Title: TRM82, tRNA (guanine-N(7)-)-methyltransferase non-catalytic subunit, Arabidopsis thaliana

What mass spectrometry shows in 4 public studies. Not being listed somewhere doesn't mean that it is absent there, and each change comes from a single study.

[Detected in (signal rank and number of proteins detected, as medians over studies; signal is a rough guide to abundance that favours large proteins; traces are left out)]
seed	rank 3600 of 7800 (1 study)
seedling	rank 3600 of 6800 (1 study)
root	rank 3200 of 4800 (1 study)
whole plant	rank 6000 of 10000 (1 study)